# Homo sapiens MACROD1 (ADP-ribose glycohydrolase MACROD1) (entries 1 to 246 of 740)

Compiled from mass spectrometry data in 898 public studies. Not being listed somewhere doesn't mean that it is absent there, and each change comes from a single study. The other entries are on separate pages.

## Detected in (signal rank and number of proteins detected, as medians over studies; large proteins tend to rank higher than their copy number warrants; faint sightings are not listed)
- type 2 skeletal muscle fibers: rank 120 of 1900 (1 study)
- type 1 skeletal muscle fibers: rank 180 of 1900 (1 study)
- right ventricle myocardium: rank 240 of 2600 (1 study)
- kidney tubules: rank 340 of 5000 (1 study)
- soleus muscle: rank 400 of 4700 (2 studies, 350 to 460)
- skeletal muscle: rank 290 of 2100 (17 studies, middle half 220 to 350)
- skeletal muscle fibers: rank 310 of 2200 (7 studies, 200 to 720)
- prostate cancer organoids: rank 680 of 7100 (1 study)
- left ventricle: rank 590 of 5000 (5 studies, 300 to 880)
- interventricular septum: rank 650 of 5400 (1 study)
- TT cells: rank 880 of 8100 (1 study)
- muscle-tendon tissue: rank 560 of 3000 (1 study)
- H460 cells: rank 840 of 6500 (1 study)
- LP-1 cells: rank 940 of 8100 (1 study)
- KG-1a cells: rank 820 of 6000 (1 study)
- SK-MEL-239 cells: rank 750 of 4700 (1 study)
- left ventricle myocardium: rank 590 of 2700 (2 studies, 260 to 910)
- right atrial appendage: rank 700 of 3900 (1 study)
- HEK293A cells: rank 750 of 4400 (1 study)
- skin tumor: rank 920 of 6500 (1 study)
- QBI-293 cells: rank 970 of 7000 (1 study)
- RH36 cells: rank 760 of 4300 (1 study)
- SW620 cells: rank 860 of 5000 (6 studies, 590 to 2700)
- LGG275 astrocytoma cells: rank 900 of 5300 (1 study)
- SK-N-BE(2) cells: rank 1000 of 6600 (2 studies, 810 to 1200)
- primary hepatocytes: rank 880 of 4900 (3 studies, 860 to 1000)
- differentiated neural progenitor cells: rank 980 of 5900 (1 study)
- ME-1 cells: rank 990 of 5800 (1 study)
- cardiac organoids: rank 950 of 5200 (2 studies, 650 to 1300)
- heart left ventricle: rank 750 of 3100 (5 studies, 420 to 1100)
- OPM-2 cells: rank 1200 of 8100 (1 study)
- occipital artery: rank 900 of 4200 (1 study)
- kidney: rank 770 of 3000 (9 studies, middle half 440 to 1100)
- SCC-25 cells: rank 810 of 3300 (1 study)
- PeTa cells: rank 870 of 3700 (1 study)
- right atrium: rank 1000 of 5200 (2 studies, 1000 to 1100)
- left atrium: rank 1100 of 5300 (1 study)
- LS1034 cells: rank 1300 of 7900 (1 study)
- entorhinal cortex: rank 1000 of 4800 (1 study)
- heart: rank 780 of 2800 (5 studies, 390 to 1000)
- MFM223 and MDA-MB-231 cells: rank 1200 of 6900 (1 study)
- NCI-H660 cells: rank 1500 of 9500 (1 study)
- MEG-01 cells: rank 1300 of 7300 (2 studies, 360 to 2200)
- LX-2 cells: rank 1300 of 7300 (2 studies, 1100 to 1500)
- BxPC-3 cells: rank 890 of 3400 (2 studies)
- KM12C cells: rank 1300 of 6800 (1 study)
- induced hepatocytes: rank 1200 of 5900 (1 study)
- COR-L24 cells: rank 1500 of 8500 (1 study)
- SK-BR-3 cells: rank 1200 of 5600 (3 studies, 780 to 3300)
- left atrial appendage: rank 750 of 2200 (1 study)
- RPMI-8226 cells: rank 1100 of 4900 (3 studies, 490 to 1500)
- SU.86.86 cells: rank 1400 of 7900 (1 study)
- CA1 region of hippocampus: rank 1200 of 5300 (1 study)
- mobilized peripheral blood CD34+ cells: rank 1500 of 8300 (1 study)
- iPSC-derived midbrain dopaminergic neurons: rank 1300 of 6800 (2 studies, 1300 to 1400)
- HL-60 cells: rank 1200 of 5400 (5 studies, 670 to 3200)
- myocardium: rank 880 of 2800 (1 study)
- kidney cortex: rank 1100 of 4600 (2 studies, 730 to 1500)
- PLB-985 cells: rank 1300 of 5900 (1 study)
- teratoma: rank 1000 of 3400 (1 study)
- liver metastasis: rank 1500 of 7000 (1 study)
- BE(2)-C cells: rank 1300 of 5400 (2 studies, 1300 to 1400)
- OVCAR-8 cells: rank 1400 of 6000 (3 studies, 1100 to 3700)
- hepatocyte spheroids: rank 1000 of 3200 (3 studies, 950 to 1300)
- UPMM2 cells: rank 970 of 3000 (1 study)
- parietal cortex: rank 1100 of 3700 (1 study)
- KG-1 cells: rank 1400 of 6000 (1 study)
- SU-DIPGXIII cells: rank 940 of 2600 (1 study)
- paraganglioma: rank 1100 of 3500 (1 study)
- choroid plexus organoids: rank 1500 of 6300 (1 study)
- frontal cortex: rank 1200 of 3900 (4 studies, 1000 to 1600)
- hepatocytes: rank 1100 of 3500 (7 studies, 740 to 2000)
- SK-N-BE(2) cells (Homo sapiens with Human alphaherpesvirus 3): rank 1400 of 5600 (1 study)
- SW48 cells: rank 1100 of 3400 (1 study)
- lung adenocarcinoma cells: rank 1600 of 7100 (2 studies, 1400 to 1800)
- SW480 and SW620 cells: rank 1100 of 3700 (1 study)
- colorectal cancer organoids: rank 1500 of 6300 (2 studies, 660 to 2300)
- LS174T cells: rank 1300 of 4700 (2 studies, 780 to 1800)
- thyroid: rank 860 of 2000 (2 studies, 750 to 960)
- leukemic stem/progenitor cells: rank 1700 of 7800 (1 study)
- NUGC-4 cells: rank 920 of 2300 (1 study)
- MCF7 and T47D cells: rank 1700 of 7400 (1 study)
- stem cell-derived cardiomyocyte aggregates: rank 1200 of 4000 (1 study)
- pancreas: rank 1200 of 3600 (4 studies, 200 to 1200)
- Caco-2 cells: rank 1400 of 5200 (5 studies, 710 to 5100)
- exocrine pancreas: rank 1500 of 5800 (2 studies, 940 to 2000)
- Capan-2 cells: rank 960 of 2400 (3 studies, 890 to 1200)
- pancreatic cancer cells: rank 1600 of 6300 (3 studies, 1000 to 3400)
- NCI-H292 cells: rank 1500 of 6000 (1 study)
- cerebral organoids: rank 1500 of 5400 (7 studies, 1000 to 2700)
- 1411H cells: rank 900 of 2100 (1 study)
- OE33 cells: rank 1300 of 4600 (2 studies, 1200 to 1500)
- thoracic aorta: rank 1600 of 6800 (1 study)
- iPSC-derived dopaminergic neurons: rank 1900 of 8800 (1 study)
- Jurkat cells: rank 1600 of 6700 (12 studies, middle half 1300 to 3000)
- kidney tubulointerstitium: rank 1700 of 6800 (1 study)
- AML cells: rank 1600 of 6000 (3 studies, 960 to 1700)
- DAOY cells: rank 1600 of 5900 (2 studies, 900 to 2200)
- myotubes: rank 1200 of 3700 (2 studies)
- patient-derived glioblastoma cells: rank 1300 of 4100 (1 study)
- P12-ICHIKAWA cells: rank 1200 of 3300 (1 study)
- UPMM3 cells: rank 1200 of 3200 (1 study)
- BLM cells: rank 1800 of 7700 (1 study)
- brain: rank 1400 of 4300 (4 studies, 650 to 2600)
- QH cells: rank 1200 of 3500 (1 study)
- MDA-MB-468 cells: rank 1500 of 5400 (4 studies, 930 to 2000)
- liver: rank 1500 of 4800 (17 studies, middle half 1200 to 1500)
- MD55A3 cells: rank 1800 of 7700 (1 study)
- ovary: rank 1300 of 3600 (2 studies, 1200 to 1400)
- MCF7-TR cells: rank 1200 of 3100 (1 study)
- patient-derived tumoroids: rank 1800 of 6600 (1 study)
- WaGa cells (Homo sapiens with Merkel cell polyomavirus): rank 1400 of 4200 (1 study)
- cardiac microtissue: rank 1300 of 3300 (1 study)
- Merkel cell carcinoma xenograft tumor (Homo sapiens with Mus musculus): rank 2300 of 11000 (1 study)
- iris: rank 1200 of 2800 (1 study)
- breast tumor: rank 1500 of 4600 (3 studies, 770 to 1800)
- articular chondrocytes: rank 1900 of 7200 (1 study)
- AsPC-1 cells: rank 1400 of 4000 (3 studies, 1200 to 3100)
- MCF-7 cells: rank 1500 of 4600 (30 studies, middle half 1000 to 1900)
- HEL cells: rank 1700 of 5500 (1 study)
- kidney organoids: rank 1400 of 3800 (2 studies, 1100 to 1700)
- SK-N-SH cells: rank 1300 of 3300 (1 study)
- synovial fibroblasts: rank 1800 of 6000 (1 study)
- SW480 cells: rank 1900 of 6900 (7 studies, 850 to 3800)
- cerebellum: rank 1400 of 3700 (4 studies, 1000 to 2400)
- prostate tumor orthograft (Homo sapiens with Mus musculus): rank 1200 of 3000 (1 study)
- colorectal adenoma: rank 1800 of 6300 (2 studies, 1400 to 2300)
- cultured cancer cells: rank 2100 of 8300 (1 study)
- B-ALL cells: rank 990 of 1800 (1 study)
- hippocampus: rank 1500 of 4200 (3 studies, 1200 to 2500)
- colon organoids: rank 1600 of 4800 (2 studies, 1300 to 1900)
- enteroids: rank 1800 of 6300 (1 study)
- cultured adipocytes: rank 1800 of 6000 (1 study)
- T47D cells: rank 1500 of 4300 (6 studies, 980 to 4600)
- H441 cells: rank 2100 of 7700 (2 studies, 2000 to 2100)
- anus: rank 1200 of 2600 (1 study)
- T-ALL cells: rank 1600 of 4800 (2 studies, 870 to 2400)
- perirhinal cortex: rank 1700 of 4900 (1 study)
- occipital cortex: rank 1500 of 3800 (1 study)
- SH-SY5Y cells: rank 2000 of 7300 (14 studies, middle half 1200 to 3000)
- thyroid gland: rank 1500 of 4100 (2 studies, 1300 to 1800)
- OVSAHO cells: rank 1700 of 5000 (1 study)
- intrahepatic cholangiocarcinoma cell lines: rank 1200 of 2700 (1 study)
- MKL-1 cells (Homo sapiens with Merkel cell polyomavirus): rank 1500 of 3900 (1 study)
- KM12SM cells: rank 2000 of 6700 (1 study)
- glioblastoma primary cells: rank 1400 of 3200 (1 study)
- JeKo-1 cells: rank 1800 of 5500 (1 study)
- meninges: rank 1300 of 2800 (2 studies)
- iPSC-derived neurons: rank 2000 of 6800 (4 studies, 1300 to 2600)
- appendix: rank 1100 of 2000 (1 study)
- KURAMOCHI cells: rank 1800 of 5100 (1 study)
- NCI-H1975 cells: rank 2200 of 7900 (1 study)
- umbilical vein endothelial cells: rank 1900 of 5900 (3 studies, 1400 to 4500)
- AML blasts: rank 1900 of 5800 (2 studies, 1200 to 2700)
- gastric cancer cell lines: rank 2200 of 7500 (1 study)
- cortical organoids: rank 1900 of 5400 (2 studies, 1000 to 2700)
- SK-N-SH cells (Homo sapiens with Japanese encephalitis virus): rank 1400 of 3200 (1 study)
- pancreatic ductal adenocarcinoma xenograft (Homo sapiens with Mus musculus): rank 1400 of 2800 (1 study)
- HEK293 cells: rank 2100 of 6800 (35 studies, middle half 1800 to 2900)
- A1847 cells: rank 1700 of 4400 (1 study)
- exocrine pancreas parenchyma: rank 2000 of 5900 (1 study)
- HEL92.1.7 cells: rank 2000 of 5800 (1 study)
- PEER cells: rank 1500 of 3400 (1 study)
- urinary bladder: rank 1800 of 4600 (1 study)
- frontal lobe: rank 1400 of 3000 (1 study)
- A431/CCKBR cells: rank 1600 of 3500 (1 study)
- adrenal gland: rank 2100 of 6300 (3 studies, 1700 to 2100)
- MO3.13 cells: rank 1300 of 2600 (2 studies, 880 to 1800)
- neuroblastoma cells: rank 1600 of 3800 (1 study)
- iPSC-derived cardiomyocytes: rank 2100 of 6200 (5 studies, 1500 to 2800)
- LS180 cells: rank 2800 of 11000 (1 study)
- HepG2 cells: rank 2200 of 6400 (18 studies, middle half 1800 to 2900)
- Hs 766T cells: rank 1400 of 2700 (1 study)
- OVCAR-3 cells: rank 2500 of 8700 (2 studies, 1300 to 3700)
- LNCaP cells: rank 2100 of 6000 (7 studies, 1300 to 3500)
- ALL-SIL cells: rank 1600 of 3300 (1 study)
- medulla oblongata: rank 1500 of 2900 (1 study)
- SK-N-SH cells (Homo sapiens with West Nile virus): rank 1600 of 3200 (1 study)
- SUP-T1 cells: rank 1400 of 2700 (2 studies, 1300 to 1600)
- white matter: rank 2000 of 5200 (2 studies)
- temporal artery: rank 1800 of 4200 (1 study)
- VCaP cells: rank 2200 of 6300 (2 studies, 1300 to 3100)
- U1 cells (Homo sapiens with Human immunodeficiency virus 1): rank 2200 of 6400 (1 study)
- HCC1937 cells: rank 1800 of 4100 (1 study)
- fibroblasts: rank 2300 of 6800 (3 studies, 2000 to 4600)
- neurons: rank 2100 of 5800 (1 study)
- iPSC-derived myoblasts: rank 2100 of 5700 (1 study)
- BT40 cells: rank 1900 of 4600 (1 study)
- CD34+ bone marrow cells: rank 1800 of 4100 (1 study)
- brain endothelial cells: rank 2600 of 8500 (1 study)
- HaCaT cells: rank 2100 of 5800 (5 studies, 1200 to 2800)
- SK-N-SH cells (Homo sapiens with Severe acute respiratory syndrome coronavirus 2): rank 1900 of 4600 (1 study)
- prostate cancer cells: rank 2600 of 8400 (2 studies, 1700 to 3500)
- blood: rank 1600 of 3400 (1 study)
- LNCaP AI cells: rank 2300 of 6700 (1 study)
- neural stem cells: rank 2600 of 8400 (2 studies, 1900 to 3200)
- 92-1 cells: rank 1500 of 2900 (1 study)
- acute myeloid leukemia cells: rank 1800 of 4300 (1 study)
- CD34+ hematopoietic stem/progenitor cells: rank 2400 of 7000 (1 study)
- myospheres: rank 1400 of 2500 (1 study)
- lung microvascular endothelial cells: rank 1900 of 4600 (1 study)
- K562 cells: rank 2300 of 6500 (18 studies, middle half 1700 to 2900)
- HSMM-C3 cells: rank 1800 of 4100 (1 study)
- kidney endothelial cells: rank 2600 of 8500 (1 study)
- Kasumi-1 cells: rank 1900 of 4500 (3 studies, 1700 to 2300)
- lymph node: rank 1300 of 2000 (1 study)
- bladder cancer cell lines: rank 2000 of 4900 (1 study)
- SKM-1 cells: rank 2200 of 6000 (1 study)
- H1975 cells: rank 1600 of 3000 (1 study)
- adipocytes: rank 1600 of 3000 (1 study)
- esophagus: rank 2200 of 6000 (1 study)
- A375 cells: rank 2200 of 5800 (13 studies, middle half 1800 to 3400)
- lung endothelial cells: rank 2700 of 8500 (1 study)
- HMC3 cells: rank 2600 of 8100 (2 studies, 1500 to 3700)
- RD cells: rank 2600 of 7700 (2 studies, 1700 to 3500)
- Huh7 xenograft tumor (Homo sapiens with Mus musculus): rank 1900 of 4400 (1 study)
- SaOS-2 cells: rank 2200 of 5400 (2 studies, 1600 to 2700)
- HT-29 cells: rank 2500 of 7100 (6 studies, 1600 to 3600)
- HPAF-II cells: rank 1500 of 2700 (3 studies, 920 to 1700)
- craniopharyngioma: rank 1800 of 3600 (1 study)
- PC-3 cells: rank 2400 of 6400 (9 studies, middle half 2000 to 3500)
- blood outgrowth endothelial cells: rank 2700 of 8300 (1 study)
- 22Rv1 cells: rank 2100 of 5100 (8 studies, middle half 1300 to 2600)
- skin fibroblasts: rank 2200 of 5700 (3 studies, 2000 to 5900)
- HMy2.C1R cells: rank 2600 of 7700 (1 study)
- KYSE-270 cells: rank 2700 of 8300 (1 study)
- double-positive cells: rank 2300 of 5800 (1 study)
- colorectal tumor: rank 1900 of 4000 (5 studies, 1400 to 3000)
- MUTZ-3 cells: rank 1900 of 4200 (1 study)
- telencephalic organoids: rank 2300 of 5900 (1 study)
- cervical squamous cell carcinoma cells: rank 2400 of 6300 (1 study)
- cardiac endothelial cells: rank 2800 of 8400 (1 study)
- intestinal epithelial cell monolayers: rank 2200 of 5500 (1 study)
- BT-474 cells: rank 2400 of 6100 (3 studies, 470 to 3100)
- SW1710 cells: rank 1500 of 2500 (1 study)
- brain organoids (Homo sapiens with Oropouche virus): rank 2200 of 5200 (1 study)
- HMEC-1 cells: rank 1800 of 3300 (1 study)
- Hep3B2.1-7 cells: rank 2500 of 6600 (1 study)
- EA.hy926 cells: rank 2700 of 7900 (2 studies, 2500 to 3000)
- OMM2.5 cells: rank 1800 of 3400 (1 study)
- Calu-3 cells (Homo sapiens with Severe acute respiratory syndrome coronavirus 2): rank 2600 of 7400 (4 studies, 1300 to 3900)
- medulloblastoma: rank 2700 of 7700 (2 studies, 2500 to 2900)
- substantia nigra: rank 1700 of 3200 (2 studies, 1000 to 2400)
- colon cancer cells: rank 2400 of 6100 (1 study)
- neural progenitor cells: rank 2500 of 6500 (4 studies, 690 to 4300)
- OCI cells: rank 1600 of 2600 (1 study)